# Phosphoproteome of mouse embryonic stem cells 5 minutes after 1 Gy X-rays

Mouse IB10 embryonic stem cells received 1 Gy of X-rays and were lysed 5 minutes later. Irradiated and unirradiated cells were distinguished by SILAC labelling and combined before phosphopeptide enrichment, so each site is compared directly with unirradiated cells. X-rays create DNA double-strand breaks, which activate the ATM kinase and its downstream signalling.

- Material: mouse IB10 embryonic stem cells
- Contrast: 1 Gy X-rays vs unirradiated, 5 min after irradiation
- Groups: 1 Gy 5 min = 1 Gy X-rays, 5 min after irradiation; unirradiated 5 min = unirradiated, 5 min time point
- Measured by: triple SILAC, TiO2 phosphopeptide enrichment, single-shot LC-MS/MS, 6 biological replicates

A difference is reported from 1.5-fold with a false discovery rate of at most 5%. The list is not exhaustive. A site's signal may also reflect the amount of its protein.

Of 7170 phosphorylation sites tested, 125 were higher and 143 lower in “1 Gy 5 min” than in “unirradiated 5 min”.

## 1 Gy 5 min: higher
- U2af1 S61 Splicing factor U2AF 35 kDa subunit [UID55304]  5.3-fold
- Pkp4 S220 Plakophilin-4 [UID45252]  5.1-fold
- Piezo1 S1390 Piezo-type mechanosensitive ion channel component [UID93755]  4.4-fold
- Piezo1 S1389 Piezo-type mechanosensitive ion channel component [UID93754]  4.4-fold
- Slc4a7 S263 Anion exchange protein [UID29094]  3.8-fold
- Rybp S130 RING1 and YY1-binding protein [UID123492]  3.3-fold
- Mdc1 S919 Mediator of DNA damage checkpoint protein 1 [UID26082]  2.9-fold
- C2cd5 S293 C2 domain-containing protein 5 [UID86816]  2.7-fold
- Pop1 S754 [UID45716]  2.7-fold
- Matr3 S206 Matrin-3 [UID37898]  2.6-fold
- Cxadr S323 Coxsackievirus and adenovirus receptor homolog [UID19825]  2.4-fold
- Copa S402 Coatomer subunit alpha [UID19133]  2.4-fold
- Trp53bp1 S83 Tumor suppressor p53-binding protein 1 [UID78395]  2.4-fold
- Trp53bp1 S80 Tumor suppressor p53-binding protein 1 [UID78393]  2.3-fold
- Ahctf1 T1933 Protein ELYS [UID129695]  2.3-fold
- Atg2b S1741 Autophagy-related protein 2 homolog B [UID12371]  2.3-fold
- Rrp1b S407 Ribosomal RNA processing protein 1 homolog B [UID124854]  2.3-fold
- Tlk1 S77 Serine/threonine-protein kinase tousled-like 1 [UID193861]  2.2-fold
- Arl6ip4 S140 ADP-ribosylation factor-like protein 6-interacting protein 4 [UID11945]  2.2-fold
- Kmt2b S934 Histone-lysine N-methyltransferase [UID100082]  2.2-fold
- Tlk1 S82 Serine/threonine-protein kinase tousled-like 1 [UID123149]  2.1-fold
- Rad54l S49 DNA repair and recombination protein RAD54-like [UID114150]  2.1-fold
- Tlk1 T72 Serine/threonine-protein kinase tousled-like 1 [UID210157]  2.1-fold
- Grb10 S96 Growth factor receptor-bound protein 10 [UID174428]  2.1-fold
- Grb10 S104 Growth factor receptor-bound protein 10 [UID174431]  2.1-fold
- Brca1 S1422 Breast cancer type 1 susceptibility protein homolog [UID15641]  2-fold
- UID6461 S307 Uncharacterized protein CXorf23 homolog  2-fold
- Dock7 T907 Dedicator of cytokinesis protein 7 [UID128864]  2-fold
- Szt2 S1643 Protein SZT2 [UID76638]  2-fold
- Szt2 S1641 Protein SZT2 [UID76637]  2-fold
- Gja1 T326 Gap junction alpha-1 protein [UID134883]  2-fold
- Sf3b2 S290 [UID118114]  2-fold
- Sf3b2 S292 [UID118115]  1.9-fold
- Tlk1 S80 Serine/threonine-protein kinase tousled-like 1 [UID123148]  1.9-fold
- Smarca4 T609 Transcription activator BRG1 [UID128294]  1.9-fold
- Fignl1 S374 Fidgetin-like protein 1 [UID30384]  1.9-fold
- Smarca4 S610 Transcription activator BRG1 [UID74125]  1.9-fold
- Prkab1 S108 5'-AMP-activated protein kinase subunit beta-1 [UID46038]  1.9-fold
- Larp1 S845 La-related protein 1 [UID107185]  1.9-fold
- Mycbp2 S2859 E3 ubiquitin-protein ligase MYCBP2 [UID93862]  1.9-fold
- Srsf10 S106 Serine/arginine-rich splicing factor 10 [UID47027]  1.8-fold
- Myh10 S1937 Myosin-10 [UID39133]  1.8-fold
- Smg9 S53 Protein SMG9 [UID55372]  1.8-fold
- Zdhhc5 S621 Palmitoyltransferase ZDHHC5 [UID53812]  1.8-fold
- Pcm1 S1013 Pericentriolar material 1 protein [UID44386]  1.8-fold
- C2cd5 T314 C2 domain-containing protein 5 [UID131118]  1.8-fold
- Arfgef2 S355 Brefeldin A-inhibited guanine nucleotide-exchange protein 2 [UID76196]  1.8-fold
- Pacs2 S454 Phosphofurin acidic cluster sorting protein 2 [UID25425]  1.8-fold
- Numa1 S1771 [UID96178]  1.8-fold
- Dnajc2 S49 DnaJ homolog subfamily C member 2 [UID92887]  1.8-fold
- Sox2 S251 Transcription factor SOX-2 [UID113461]  1.8-fold
- Sox2 S252 Transcription factor SOX-2 [UID113462]  1.8-fold
- Fxr2 T413 Fragile X mental retardation syndrome-related protein 2 [UID134524]  1.8-fold
- Morc3 S537 [UID99464]  1.8-fold
- Morc3 S534 [UID99463]  1.8-fold
- Rbmxl1 S246 RNA binding motif protein, X-linked-like-1 [UID53970]  1.8-fold
- Map1b S1373 Microtubule-associated protein 1B [UID107961]  1.8-fold
- Rbmxl1 S349 RNA binding motif protein, X-linked-like-1 [UID53974]  1.7-fold
- Fxr2 S416 Fragile X mental retardation syndrome-related protein 2 [UID101586]  1.7-fold
- Eif5 S227 Eukaryotic translation initiation factor 5 [UID27258]  1.7-fold
- Ranbp10 S490 Ran-binding protein 10 [UID49998]  1.7-fold
- Vamp3 S2 Vesicle-associated membrane protein 3 [UID43326]  1.7-fold
- Nipbl S284 Nipped-B-like protein [UID110930]  1.7-fold
- Mdc1 S733 Mediator of DNA damage checkpoint protein 1 [UID26095]  1.7-fold
- Srrm2 S821 Serine/arginine repetitive matrix protein 2 [UID122650]  1.7-fold
- Baz2a S1379 Bromodomain adjacent to zinc finger domain protein 2A [UID85652]  1.7-fold
- Gja1 S328 Gap junction alpha-1 protein [UID103087]  1.7-fold
- Smarca4 S613 Transcription activator BRG1 [UID74126]  1.7-fold
- Mid1ip1 T67 Mid1-interacting protein 1 [UID136322]  1.7-fold
- Ppp2r5a S41 Serine/threonine-protein phosphatase 2A 56 kDa regulatory subunit alpha isoform [UID116614]  1.7-fold
- Rnmt S100 mRNA cap guanine-N7 methyltransferase [UID55118]  1.7-fold
- Gja1 S325 Gap junction alpha-1 protein [UID103086]  1.7-fold
- Mid1ip1 S71 Mid1-interacting protein 1 [UID109148]  1.7-fold
- Amer1 S246 APC membrane recruitment protein 1 [UID81144]  1.7-fold
- Bod1l S632 [UID86217]  1.7-fold
- Bod1l S637 [UID86219]  1.7-fold
- Msh6 S60 DNA mismatch repair protein Msh6 [UID109535]  1.7-fold
- Pih1d1 S16 PIH1 domain-containing protein 1 [UID115826]  1.6-fold
- Cad S1859 CAD protein [UID13904]  1.6-fold
- Spire1 S292 Protein spire homolog 1 [UID161352]  1.6-fold
- Ptma T8 Prothymosin alpha [UID127624]  1.6-fold
- Ncapg S965 [UID94339]  1.6-fold
- Champ1 S451 Chromosome alignment-maintaining phosphoprotein 1 [UID75000]  1.6-fold
- Lrba S1245 Lipopolysaccharide-responsive and beige-like anchor protein [UID95591]  1.6-fold
- Foxk1 S229 Forkhead box protein K1 [UID101346]  1.6-fold
- Gja1 S262 Gap junction alpha-1 protein [UID103081]  1.6-fold
- Srrm2 T823 Serine/arginine repetitive matrix protein 2 [UID139316]  1.6-fold
- Srrm2 S829 Serine/arginine repetitive matrix protein 2 [UID122651]  1.6-fold
- Lrba S1248 Lipopolysaccharide-responsive and beige-like anchor protein [UID95592]  1.6-fold
- Akap12 T272 A-kinase anchor protein 12 [UID129804]  1.6-fold
- Ulk1 S477 Serine/threonine-protein kinase ULK1 [UID73599]  1.6-fold
- Rnf20 S138 E3 ubiquitin-protein ligase BRE1A [UID47866]  1.6-fold
- Dbr1 S489 Lariat debranching enzyme [UID91934]  1.6-fold
- Chek1 S317 Serine/threonine-protein kinase Chk1 [UID18433]  1.6-fold
- Sntb2 S373 Beta-2-syntrophin [UID48554]  1.6-fold
- Srrm2 T831 Serine/arginine repetitive matrix protein 2 [UID139317]  1.6-fold
- Dtd1 S197 D-tyrosyl-tRNA(Tyr) deacylase 1 [UID22657]  1.6-fold
- Arhgap23 S366 Rho GTPase-activating protein 23 [UID82036]  1.6-fold
- Pds5a S1194 Sister chromatid cohesion protein PDS5 homolog A [UID26776]  1.6-fold
- Mark2 S566 Serine/threonine-protein kinase MARK2 [UID26444]  1.6-fold
- Pih1d1 S12 PIH1 domain-containing protein 1 [UID115825]  1.6-fold
- Rsrc2 S30 [UID127366]  1.6-fold
- Xpo4 S521 Exportin-4 [UID3917]  1.6-fold
- Ahctf1 S1931 Protein ELYS [UID80495]  1.6-fold
- Grb10 S387 Growth factor receptor-bound protein 10 [UID103712]  1.6-fold
- Pdha1 S232 Pyruvate dehydrogenase E1 component subunit alpha, somatic form, mitochondrial [UID40510]  1.5-fold
- Ptma S9 Prothymosin alpha [UID71434]  1.5-fold
- Eif4ebp1 S6 Eukaryotic translation initiation factor 4E-binding protein 1 [UID27207]  1.5-fold
- Znf609 S470 Zinc finger protein 609 [UID122987]  1.5-fold
- Nsd1 S486 Histone-lysine N-methyltransferase [UID96629]  1.5-fold
- Nsd1 S483 Histone-lysine N-methyltransferase [UID96628]  1.5-fold
- Dnajc2 T48 DnaJ homolog subfamily C member 2 [UID132520]  1.5-fold
- Grb10 S384 Growth factor receptor-bound protein 10 [UID103711]  1.5-fold
- Maf1 S60 Repressor of RNA polymerase III transcription MAF1 homolog [UID107884]  1.5-fold
- Apex1 S18 DNA-(apurinic or apyrimidinic site) lyase [UID11025]  1.5-fold
- Tmpo T159 Lamina-associated polypeptide 2, isoforms beta/delta/epsilon/gamma [UID67880]  1.5-fold
- Ranbp2 S792 E3 SUMO-protein ligase RanBP2 [UID126547]  1.5-fold
- Gm10073 S104 60S acidic ribosomal protein P1 [UID24823]  1.5-fold
- Lig1 S81 DNA ligase [UID107333]  1.5-fold
- Dpf2 S142 Zinc finger protein ubi-d4 [UID22488]  1.5-fold
- Ndrg1 S330 Protein NDRG1 [UID39689]  1.5-fold
- Rptor S722 Regulatory-associated protein of mTOR [UID6125]  1.5-fold
- Rrp1b S405 Ribosomal RNA processing protein 1 homolog B [UID54139]  1.5-fold
- Tmpo S66 Lamina-associated polypeptide 2, isoforms beta/delta/epsilon/gamma [UID119128]  1.5-fold
- Tmpo S67 Lamina-associated polypeptide 2, isoforms beta/delta/epsilon/gamma [UID119129]  1.5-fold

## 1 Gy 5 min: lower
- Arhgef12 S342 [UID11619]  25-fold
- Mcm6 S13 DNA replication licensing factor MCM6 [UID38061]  8.8-fold
- Rab11fip1 S339 Rab11 family-interacting protein 1 [UID25623]  8.1-fold
- Prickle1 S101 Prickle-like protein 1 [UID45987]  8-fold
- Zbtb44 S159 Zinc finger and BTB domain-containing protein 44 [UID75825]  7.7-fold
- Sh3pxd2a S965 SH3 and PX domain-containing protein 2A [UID41818]  6.1-fold
- Mga T1409 MAX gene-associated protein [UID129304]  5.7-fold
- Ssfa2 S326 Sperm-specific antigen 2 homolog [UID78022]  5.7-fold
- Dbnl S274 Drebrin-like protein [UID21202]  5.3-fold
- Fam160a2 S524 FTS and Hook-interacting protein [UID4568]  4.8-fold
- Ptbp1 S431 [UID46433]  4.3-fold
- Dbnl T296 Drebrin-like protein [UID61590]  3.9-fold
- Spry2 S114 Protein sprouty homolog 2 [UID126879]  3.8-fold
- Spry2 S111 Protein sprouty homolog 2 [UID126878]  3.8-fold
- Tpd52 S198 Tumor protein D52 [UID20815]  3.7-fold
- Nav1 S810 Neuron navigator 1 [UID39436]  3.6-fold
- Sema6a T706 Semaphorin-6A [UID132079]  3.6-fold
- Sema6a T702 Semaphorin-6A [UID132078]  3.6-fold
- Fgd1 S116 FYVE, RhoGEF and PH domain-containing protein 1 [UID30311]  3.6-fold
- Nav1 S808 Neuron navigator 1 [UID39435]  3.5-fold
- Ampd2 S113 AMP deaminase 2 [UID6220]  3.4-fold
- Tbc1d1 S621 TBC1 domain family member 1 [UID48389]  3.3-fold
- Smtnl2 S131 Smoothelin-like protein 2 [UID53075]  3.1-fold
- Peg10 S307 Retrotransposon-derived protein PEG10 [UID24687]  3.1-fold
- Mapk14 Y182 Mitogen-activated protein kinase 14 [UID141080]  3.1-fold
- Mapk14 T180 Mitogen-activated protein kinase 14 [UID136130]  3.1-fold
- Zscan4b S383 Zinc finger and SCAN domain containing protein 4F [UID4580]  3-fold
- Ndrg2 S338 Protein NDRG2 [UID110419]  2.8-fold
- Ankrd11 S838 [UID10642]  2.7-fold
- Gab1 T388 GRB2-associated-binding protein 1 [UID57807]  2.7-fold
- Phf3 S1112 [UID13927]  2.7-fold
- Rai14 T297 Ankycorbin [UID140132]  2.7-fold
- Ndrg2 S328 Protein NDRG2 [UID110416]  2.6-fold
- Dact3 S6 Dapper homolog 3 [UID91815]  2.6-fold
- Hacd3 S114 Very-long-chain (3R)-3-hydroxyacyl-CoA dehydratase 3 [UID33621]  2.6-fold
- Ndrg2 S332 Protein NDRG2 [UID110417]  2.6-fold
- Ndrg2 T330 Protein NDRG2 [UID136622]  2.5-fold
- Bnip3 S88 BCL2/adenovirus E1B 19 kDa protein-interacting protein 3 [UID75249]  2.5-fold
- Bnip3 S85 BCL2/adenovirus E1B 19 kDa protein-interacting protein 3 [UID75248]  2.5-fold
- Gapvd1 S742 GTPase-activating protein and VPS9 domain-containing protein 1 [UID102806]  2.5-fold
- Wnk3 T1037 Serine/threonine-protein kinase WNK3 [UID68393]  2.5-fold
- Zscan4f S3 Zinc finger and SCAN domain containing protein 4D [UID4368]  2.4-fold
- Ncoa3 S849 Nuclear receptor coactivator 3 [UID76074]  2.4-fold
- Plekhg3 S1141 Pleckstrin homology domain-containing family G member 3 [UID116186]  2.3-fold
- UID91 S40 Small membrane A-kinase anchor protein  2.3-fold
- Rai14 S293 Ankycorbin [UID126285]  2.3-fold
- Tmpo S82 Lamina-associated polypeptide 2, isoforms beta/delta/epsilon/gamma [UID48417]  2.3-fold
- Eva1b T149 Protein eva-1 homolog B [UID133967]  2.3-fold
- Uhrf1bp1 S1098 [UID84533]  2.2-fold
- F11r T286 Junctional adhesion molecule A [UID133996]  2.2-fold
- Chmp2b S199 Charged multivesicular body protein 2b [UID18508]  2.2-fold
- Eva1b T157 Protein eva-1 homolog B [UID133969]  2.2-fold
- Uhrf1bp1 S1095 [UID84532]  2.2-fold
- Synrg S1090 Synergin gamma [UID48115]  2.1-fold
- Sorbs1 S1209 Sorbin and SH3 domain-containing protein 1 [UID26613]  2.1-fold
- Pip5k1a S457 Phosphatidylinositol 4-phosphate 5-kinase type-1 alpha [UID29249]  2.1-fold
- Supt6h T1539 Transcription elongation factor SPT6 [UID209419]  2.1-fold
- UID42125 S29 LINE-1 retrotransposable element ORF1 protein  2.1-fold
- Bop1 S84 Ribosome biogenesis protein BOP1 [UID86252]  2.1-fold
- Sub1 S17 Activated RNA polymerase II transcriptional coactivator p15 [UID42106]  2-fold
- Vps13b S998 Vacuolar protein sorting-associated protein 13B [UID96957]  2-fold
- Mon2 S1212 Protein MON2 homolog [UID14664]  2-fold
- Rps6ka6 S488 Ribosomal protein S6 kinase [UID96776]  2-fold
- Erf T529 ETS domain-containing transcription factor ERF [UID66894]  2-fold
- UID28819 S17  1.9-fold
- Gapvd1 S740 GTPase-activating protein and VPS9 domain-containing protein 1 [UID102805]  1.9-fold
- Bptf S1984 [UID5616]  1.9-fold
- Ndrg2 T348 Protein NDRG2 [UID136626]  1.9-fold
- Akap1 S103 A-kinase anchor protein 1, mitochondrial [UID10100]  1.9-fold
- Clip3 S401 CAP-Gly domain-containing linker protein 3 [UID14576]  1.8-fold
- Marcksl1 S104 MARCKS-related protein [UID37754]  1.8-fold
- Radil S206 Ras-associating and dilute domain-containing protein [UID49244]  1.8-fold
- Ndrg2 S350 Protein NDRG2 [UID110423]  1.8-fold
- Bcl2l13 S387 Bcl-2-like protein 13 [UID15069]  1.8-fold
- Eif5b S183 Eukaryotic translation initiation factor 5B [UID98005]  1.8-fold
- Ndrg2 S346 Protein NDRG2 [UID110422]  1.8-fold
- Tbc1d13 S184 TBC1 domain family member 13 [UID53533]  1.8-fold
- Eif2ak4 S550 Eukaryotic translation initiation factor 2-alpha kinase 4 [UID78536]  1.8-fold
- Hspa4 S554 Heat shock 70 kDa protein 4 [UID34538]  1.8-fold
- Ksr1 T260 Kinase suppressor of Ras 1 [UID135806]  1.8-fold
- Eda2r S264 Tumor necrosis factor receptor superfamily member 27 [UID97573]  1.8-fold
- Brca2 S217 Breast cancer type 2 susceptibility protein homolog [UID86392]  1.8-fold
- Foxk1 T422 Forkhead box protein K1 [UID134469]  1.8-fold
- Foxk1 S427 Forkhead box protein K1 [UID101351]  1.8-fold
- Eda2r S268 Tumor necrosis factor receptor superfamily member 27 [UID97575]  1.8-fold
- Ksr1 T256 Kinase suppressor of Ras 1 [UID135804]  1.7-fold
- Lmnb2 S403 Lamin-B2 [UID36806]  1.7-fold
- Znf518b S118 Zinc finger protein 518B [UID13980]  1.7-fold
- Akap17b S671 A-kinase anchor protein 17B [UID76032]  1.7-fold
- Bcas3 S881 Breast carcinoma-amplified sequence 3 homolog [UID85747]  1.7-fold
- Mapk6 S704 Mitogen-activated protein kinase 6 [UID37653]  1.7-fold
- Taf1 S1669 Transcription initiation factor TFIID subunit 1 [UID121444]  1.7-fold
- Pak2 S152 Serine/threonine-protein kinase PAK 2 [UID114624]  1.7-fold
- Akap17b S678 A-kinase anchor protein 17B [UID76033]  1.7-fold
- Slc38a1 S52 Sodium-coupled neutral amino acid transporter 1 [UID124055]  1.7-fold
- Arhgap12 S101 [UID1268]  1.7-fold
- Klf10 S248 Krueppel-like factor 10 [UID36158]  1.7-fold
- Pola2 T127 DNA polymerase alpha subunit B [UID137302]  1.7-fold
- Pola2 T130 DNA polymerase alpha subunit B [UID137303]  1.7-fold
- Smtnl2 S250 Smoothelin-like protein 2 [UID53082]  1.7-fold
- Zfc3h1 S955 [UID84791]  1.6-fold
- Ahdc1 S1498 AT-hook DNA-binding motif-containing protein 1 [UID80593]  1.6-fold
- Ahdc1 T1502 AT-hook DNA-binding motif-containing protein 1 [UID129723]  1.6-fold
- Tpr S2149 Nucleoprotein TPR [UID28691]  1.6-fold
- Steap3 S55 Metalloreductase STEAP3 [UID97305]  1.6-fold
- Mapk6 S386 Mitogen-activated protein kinase 6 [UID108361]  1.6-fold
- Tra2b S99 Transformer-2 protein homolog beta [UID114028]  1.6-fold
- Slc9a1 S697 Sodium/hydrogen exchanger 1 [UID48526]  1.6-fold
- Pum1 S709 Pumilio homolog 1 [UID25242]  1.6-fold
- Usp7 S10 Ubiquitin carboxyl-terminal hydrolase [UID94605]  1.6-fold
- Ncor2 S1784 Nuclear receptor corepressor 2 [UID94654]  1.6-fold
- Rmdn3 S46 Regulator of microtubule dynamics protein 3 [UID40452]  1.6-fold
- Nolc1 T212 [UID62479]  1.6-fold
- Ncor2 S2386 Nuclear receptor corepressor 2 [UID23959]  1.6-fold
- Slc38a1 S56 Sodium-coupled neutral amino acid transporter 1 [UID124056]  1.6-fold
- UID112839 S29 LINE-1 retrotransposable element ORF1 protein  1.6-fold
- Msh6 S285 DNA mismatch repair protein Msh6 [UID38812]  1.6-fold
- Zfc3h1 S952 [UID84790]  1.6-fold
- Fzr1 T32 Fizzy-related protein homolog [UID205249]  1.6-fold
- Fzr1 S39 Fizzy-related protein homolog [UID172340]  1.6-fold
- Dact3 S165 Dapper homolog 3 [UID21108]  1.6-fold
- Gtf2e2 S31 General transcription factor IIE subunit 2 [UID33145]  1.6-fold
- Pnisr S726 Arginine/serine-rich protein PNISR [UID6819]  1.6-fold
- Mki67 S287 [UID23433]  1.6-fold
- Map4k4 S616 Mitogen-activated protein kinase kinase kinase kinase 4 [UID72233]  1.6-fold
- Osbpl11 S185 Oxysterol-binding protein [UID102396]  1.5-fold
- Plekha7 S605 Pleckstrin homology domain-containing family A member 7 [UID116144]  1.5-fold
- Uimc1 S689 BRCA1-A complex subunit RAP80 [UID2815]  1.5-fold
- Pias1 S488 E3 SUMO-protein ligase PIAS1 [UID112479]  1.5-fold
- Ythdc1 S309 YTH domain-containing protein 1 [UID25119]  1.5-fold
- Eif5b S187 Eukaryotic translation initiation factor 5B [UID27293]  1.5-fold
- Zfc3h1 S956 [UID84792]  1.5-fold
- Ahctf1 S1214 Protein ELYS [UID80517]  1.5-fold
- Ahctf1 S1218 Protein ELYS [UID80519]  1.5-fold
- Msh6 S227 DNA mismatch repair protein Msh6 [UID38825]  1.5-fold
- Sf3b1 S332 Splicing factor 3B subunit 1 [UID173072]  1.5-fold
- Prrc2b S2155 Protein PRRC2B [UID29219]  1.5-fold
- Cby1 S20 Protein chibby homolog 1 [UID16827]  1.5-fold
- Armc10 S43 Armadillo repeat-containing protein 10 [UID11950]  1.5-fold
- Ahctf1 T1210 Protein ELYS [UID200418]  1.5-fold
- Fzr1 S40 Fizzy-related protein homolog [UID101627]  1.5-fold
- Fzr1 S36 Fizzy-related protein homolog [UID101625]  1.5-fold
- Kmt2b S520 Histone-lysine N-methyltransferase [UID100107]  1.5-fold

Sites on the break-response mediators 53BP1 (S80, S83) and MDC1 (S919) already rise within minutes. Phosphorylation of the p38 MAP kinase activation loop (Mapk14 T180/Y182) falls about threefold, pointing to rapid changes in stress-kinase signalling.